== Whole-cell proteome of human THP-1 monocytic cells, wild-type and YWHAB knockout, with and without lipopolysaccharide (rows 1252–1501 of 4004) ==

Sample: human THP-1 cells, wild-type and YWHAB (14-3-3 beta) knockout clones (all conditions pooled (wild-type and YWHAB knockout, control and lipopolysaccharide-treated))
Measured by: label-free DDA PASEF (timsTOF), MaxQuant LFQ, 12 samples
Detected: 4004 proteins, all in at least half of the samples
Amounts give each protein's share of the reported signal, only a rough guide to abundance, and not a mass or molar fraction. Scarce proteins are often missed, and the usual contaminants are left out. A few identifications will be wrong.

gene	protein	share (ppm)
PQBP1	Polyglutamine-binding protein 1	140
SPART	Spartin	140
CHCHD2/CHCHD2P9	Coiled-coil-helix-coiled-coil-helix domain-containing protein 2	140
PDAP1	28 kDa heat- and acid-stable phosphoprotein	140
RCOR1	REST corepressor 1	140
NDUFA9	NADH dehydrogenase [ubiquinone] 1 alpha subcomplex subunit 9, mitochondrial	140
ABCD3	ATP-binding cassette sub-family D member 3	140
SMNDC1	Survival of motor neuron-related-splicing factor 30	140
CELF2	CUGBP Elav-like family member 2	140
DNM2	Dynamin-2	140
RAB8A	Ras-related protein Rab-8A	140
RAB14	Ras-related protein Rab-14	140
STK4	Serine/threonine-protein kinase 4	140
IGF2BP2	Insulin-like growth factor 2 mRNA-binding protein 2	140
TIMM8A	Mitochondrial import inner membrane translocase subunit Tim8 A	140
NUP155	Nuclear pore complex protein Nup155	140
DENR	Density-regulated protein	140
PRKCD	Protein kinase C delta type	140
CCDC124	Coiled-coil domain-containing protein 124	140
NIPSNAP2	Protein NipSnap homolog 2	140
RBM26	RNA-binding protein 26	140
NHP2	H/ACA ribonucleoprotein complex subunit 2	140
MLEC	Malectin	140
STAT1	Signal transducer and activator of transcription 1-alpha/beta	140
PGAM5	Serine/threonine-protein phosphatase PGAM5, mitochondrial	140
RPL36AL	Ribosomal protein eL42-like	140
SMARCC2	SWI/SNF complex subunit SMARCC2	140
TMEM43	Transmembrane protein 43	140
LAPTM5	Lysosomal-associated transmembrane protein 5	140
EFHD2	EF-hand domain-containing protein D2	140
BAG6	Large proline-rich protein BAG6	140
LAMTOR1	Ragulator complex protein LAMTOR1	140
DCK	Deoxycytidine kinase	140
SF3B6	Splicing factor 3B subunit 6	140
NAA15	N-alpha-acetyltransferase 15, NatA auxiliary subunit	140
ADNP	Activity-dependent neuroprotector homeobox protein	140
SLC25A10	Mitochondrial dicarboxylate carrier	140
PSMB9	Proteasome subunit beta type-9	140
LRRFIP1	Leucine-rich repeat flightless-interacting protein 1	140
ZNF830	Zinc finger protein 830	140
SFXN1	Sideroflexin-1	140
RAB3GAP2	Rab3 GTPase-activating protein non-catalytic subunit	140
SLC25A11	Mitochondrial 2-oxoglutarate/malate carrier protein	140
DKC1	H/ACA ribonucleoprotein complex subunit DKC1	140
RPL36	Large ribosomal subunit protein eL36	140
FIP1L1	Pre-mRNA 3'-end-processing factor FIP1	140
TRIM25	E3 ubiquitin/ISG15 ligase TRIM25	140
PPP1CB	Serine/threonine-protein phosphatase PP1-beta catalytic subunit	140
PLEC	Plectin	140
CLIC4	Chloride intracellular channel protein 4	140
BRD3	Bromodomain-containing protein 3	140
PDE12	2',5'-phosphodiesterase 12	140
QKI	KH domain-containing RNA-binding protein QKI	140
PCBP3	Poly(rC)-binding protein 3	140
HACD3	Very-long-chain (3R)-3-hydroxyacyl-CoA dehydratase 3	140
RNASEH2C	Ribonuclease H2 subunit C	140
RSU1	Ras suppressor protein 1	140
CENPF	Centromere protein F	140
SORD	Sorbitol dehydrogenase	140
POLR2E	DNA-directed RNA polymerases I, II, and III subunit RPABC1	140
SMARCE1	SWI/SNF-related matrix-associated actin-dependent regulator of chromatin subfamily E member 1	140
PCF11	Pre-mRNA cleavage complex 2 protein Pcf11	130
PPP6R1	Serine/threonine-protein phosphatase 6 regulatory subunit 1	130
DYNLRB1	Dynein light chain roadblock-type 1	130
MAN2B1	Lysosomal alpha-mannosidase	130
HEXB	Beta-hexosaminidase subunit beta	130
PRPF6	Pre-mRNA-processing factor 6	130
CRKL	Crk-like protein	130
BAK1	Bcl-2 homologous antagonist/killer	130
SCFD1	Sec1 family domain-containing protein 1	130
NCSTN	Nicastrin	130
PAFAH1B1	Platelet-activating factor acetylhydrolase IB subunit beta	130
DOCK2	Dedicator of cytokinesis protein 2	130
NAPRT	Nicotinate phosphoribosyltransferase	130
ACADVL	Very long-chain specific acyl-CoA dehydrogenase, mitochondrial	130
DNPH1	5-hydroxymethyl-dUMP N-hydrolase	130
MTCH2	Mitochondrial carrier homolog 2	130
B4GALT1	Beta-1,4-galactosyltransferase 1	130
UFD1	Ubiquitin recognition factor in ER-associated degradation protein 1	130
RALA	Ras-related protein Ral-A	130
RCSD1	CapZ-interacting protein	130
ARID3A	AT-rich interactive domain-containing protein 3A	130
GSS	Glutathione synthetase	130
CSNK2A1/CSNK2A3	Casein kinase II subunit alpha	130
LAP3	Cytosol aminopeptidase	130
PRPSAP1	Phosphoribosyl pyrophosphate synthase-associated protein 1	130
HNRNPH2	Heterogeneous nuclear ribonucleoprotein H2	130
STX7	Syntaxin-7	130
MAPK14	Mitogen-activated protein kinase 14	130
GRSF1	G-rich sequence factor 1	130
PCCB	Propionyl-CoA carboxylase beta chain, mitochondrial	130
CSTF1	Cleavage stimulation factor subunit 1	130
NIPSNAP3A	Protein NipSnap homolog 3A	130
RAVER1	Ribonucleoprotein PTB-binding 1	130
AIF1	Allograft inflammatory factor 1	130
PYM1	Partner of Y14 and mago	130
PLRG1	Pleiotropic regulator 1	130
IMPA1	Inositol monophosphatase 1	130
PEX14	Peroxisomal membrane protein PEX14	130
NUBP2	Cytosolic Fe-S cluster assembly factor NUBP2	130
GPX7	Glutathione peroxidase 7	130
PPP2CA	Serine/threonine-protein phosphatase 2A catalytic subunit alpha isoform	130
GNL3	Guanine nucleotide-binding protein-like 3	130
FTL	Ferritin light chain	130
IPO7	Importin-7	130
PEX11B	Peroxisomal membrane protein 11B	130
PRMT5	Protein arginine N-methyltransferase 5	130
NUCKS1	Nuclear ubiquitous casein and cyclin-dependent kinase substrate 1	130
XPO5	Exportin-5	130
STK10	Serine/threonine-protein kinase 10	130
SMAP2	Stromal membrane-associated protein 2	130
GGH	Gamma-glutamyl hydrolase	130
SLC25A13	Electrogenic aspartate/glutamate antiporter SLC25A13, mitochondrial	130
STRBP	Spermatid perinuclear RNA-binding protein	130
TSN	Translin	130
GFUS	GDP-L-fucose synthase	130
ATP6V0D1	V-type proton ATPase subunit d 1	130
AKAP9	A-kinase anchor protein 9	130
TK1	Thymidine kinase, cytosolic	130
PFDN4	Prefoldin subunit 4	130
HYPK	Huntingtin-interacting protein K	130
TIAL1	Nucleolysin TIAR	130
NMT1	Glycylpeptide N-tetradecanoyltransferase 1	130
UBA3	NEDD8-activating enzyme E1 catalytic subunit	130
VPS26A	Vacuolar protein sorting-associated protein 26A	130
SQSTM1	Sequestosome-1	130
PHF5A	PHD finger-like domain-containing protein 5A	130
GYG1	Glycogenin-1	130
PTPN1	Tyrosine-protein phosphatase non-receptor type 1	130
AP3B1	AP-3 complex subunit beta-1	130
GFM1	Elongation factor G, mitochondrial	130
ATOX1	Copper transport protein ATOX1	130
CTSL	Procathepsin L	130
NDUFA3	NADH dehydrogenase [ubiquinone] 1 alpha subcomplex subunit 3	130
WDR77	Methylosome protein WDR77	130
MTREX	Exosome RNA helicase MTR4	130
MRPS23	Small ribosomal subunit protein mS23	130
BAZ1B	Tyrosine-protein kinase BAZ1B	130
STAT3	Signal transducer and activator of transcription 3	130
HARS1	Histidine--tRNA ligase, cytoplasmic	130
POFUT1	GDP-fucose protein O-fucosyltransferase 1	130
LCP2	Lymphocyte cytosolic protein 2	130
CPD	Carboxypeptidase D	130
SNRNP40	U5 small nuclear ribonucleoprotein 40 kDa protein	130
NCOA5	Nuclear receptor coactivator 5	130
GNS	N-acetylglucosamine-6-sulfatase	130
SEC61G	Protein transport protein Sec61 subunit gamma	130
PPID	Peptidyl-prolyl cis-trans isomerase D	130
CLTB	Clathrin light chain B	130
CSNK2A2	Casein kinase II subunit alpha'	130
ACOT7	Cytosolic acyl coenzyme A thioester hydrolase	130
C8orf33	UPF0488 protein C8orf33	130
TOP2A	DNA topoisomerase 2-alpha	130
POLR2A	DNA-directed RNA polymerase II subunit RPB1	130
STT3A	Dolichyl-diphosphooligosaccharide--protein glycosyltransferase subunit STT3A	120
CUL4A	Cullin-4A	120
PRMT3	Protein arginine N-methyltransferase 3	120
DAP3	Small ribosomal subunit protein mS29	120
BID	BH3-interacting domain death agonist	120
HMGN1	Non-histone chromosomal protein HMG-14	120
CPT2	Carnitine O-palmitoyltransferase 2, mitochondrial	120
NCBP1	Nuclear cap-binding protein subunit 1	120
FKBP3	Peptidyl-prolyl cis-trans isomerase FKBP3	120
BCL2L13	Bcl-2-like protein 13	120
NRDC	Nardilysin	120
PIN1	Peptidyl-prolyl cis-trans isomerase NIMA-interacting 1	120
CCDC12	Coiled-coil domain-containing protein 12	120
PCNP	PEST proteolytic signal-containing nuclear protein	120
UBE2C	Ubiquitin-conjugating enzyme E2 C	120
SLC25A1	Tricarboxylate transport protein, mitochondrial	120
ACO1	Cytoplasmic aconitate hydratase	120
GAA	Lysosomal alpha-glucosidase	120
YME1L1	ATP-dependent zinc metalloprotease YME1L1	120
THOC6	THO complex subunit 6	120
CYBB	NADPH oxidase 2	120
LSS	Lanosterol synthase	120
NCAPH	Condensin complex subunit 2	120
LRCH4	Leucine-rich repeat and calponin homology domain-containing protein 4	120
PITPNB	Phosphatidylinositol transfer protein beta isoform	120
NAMPT	Nicotinamide phosphoribosyltransferase	120
MYO1F	Unconventional myosin-If	120
SEC16A	Protein transport protein Sec16A	120
MVD	Diphosphomevalonate decarboxylase	120
AP2M1	AP-2 complex subunit mu	120
FAF1	FAS-associated factor 1	120
ABHD14B	Putative protein-lysine deacylase ABHD14B	120
GRN	Progranulin	120
PRCC	Proline-rich protein PRCC	120
RRBP1	Ribosome-binding protein 1	120
DTYMK	Thymidylate kinase	120
GADD45GIP1	Large ribosomal subunit protein mL64	120
PEX19	Peroxisomal biogenesis factor 19	120
GPD2	Glycerol-3-phosphate dehydrogenase, mitochondrial	120
MRPS31	Small ribosomal subunit protein mS31	120
SEPTIN11	Septin-11	120
LSM1	U6 snRNA-associated Sm-like protein LSm1	120
ADGRE5	Adhesion G protein-coupled receptor E5	120
PYCR2	Pyrroline-5-carboxylate reductase 2	120
PRKAR2A	cAMP-dependent protein kinase type II-alpha regulatory subunit	120
LSM6	U6 snRNA-associated Sm-like protein LSm6	120
DDX27	Probable ATP-dependent RNA helicase DDX27	120
SMS	Spermine synthase	120
GIT2	ARF GTPase-activating protein GIT2	120
U2SURP	U2 snRNP-associated SURP motif-containing protein	120
WIPF1	WAS/WASL-interacting protein family member 1	120
ELMO1	Engulfment and cell motility protein 1	120
LSM4	U6 snRNA-associated Sm-like protein LSm4	120
GATAD2B	Transcriptional repressor p66-beta	120
EBNA1BP2	Probable rRNA-processing protein EBP2	120
CREB1	Cyclic AMP-responsive element-binding protein 1	120
RANBP3	Ran-binding protein 3	120
RAB2A	Ras-related protein Rab-2A	120
UQCRH	Cytochrome b-c1 complex subunit 6, mitochondrial	120
DIS3	Exosome complex exonuclease RRP44	120
USP7	Ubiquitin carboxyl-terminal hydrolase 7	120
GLOD4	Glyoxalase domain-containing protein 4	120
FKBP15	FK506-binding protein 15	120
SRP54	Signal recognition particle subunit SRP54	120
SCAMP1	Secretory carrier-associated membrane protein 1	120
DCPS	m7GpppX diphosphatase	120
SCCPDH	Saccharopine dehydrogenase-like oxidoreductase	120
BLMH	Bleomycin hydrolase	120
ARPC5L	Actin-related protein 2/3 complex subunit 5-like protein	120
WDR82	WD repeat-containing protein 82	120
BCAS2	Pre-mRNA-splicing factor SPF27	120
ADK	Adenosine kinase	120
AP1M1	AP-1 complex subunit mu-1	120
SCAF4	SR-related and CTD-associated factor 4	120
EIF4A2	Eukaryotic initiation factor 4A-II	120
EXOSC5	Exosome complex component RRP46	120
MAGT1	Dolichyl-diphosphooligosaccharide--protein glycosyltransferase subunit MAGT1	120
CEPT1	Choline/ethanolaminephosphotransferase 1	120
PDXK	Pyridoxal kinase	120
EXOSC3	Exosome complex component RRP40	120
WASHC5	WASH complex subunit 5	120
ZZEF1	Zinc finger ZZ-type and EF-hand domain-containing protein 1	120
GATD3	Glutamine amidotransferase-like class 1 domain-containing protein 3, mitochondrial	120
NDUFV1	NADH dehydrogenase [ubiquinone] flavoprotein 1, mitochondrial	120
THOP1	Thimet oligopeptidase	120
GTF2F2	General transcription factor IIF subunit 2	120
PSMD12	26S proteasome non-ATPase regulatory subunit 12	120
ENY2	Transcription and mRNA export factor ENY2	120
FAM98B	Protein FAM98B	120
PMM2	Phosphomannomutase 2	120
UNC45A	Protein unc-45 homolog A	120
FXR1	RNA-binding protein FXR1	120
EIF2B1	Translation initiation factor eIF2B subunit alpha	120
TFIP11	Tuftelin-interacting protein 11	120
NCOR1	Nuclear receptor corepressor 1	120
PREB	Guanine nucleotide-exchange factor SEC12	110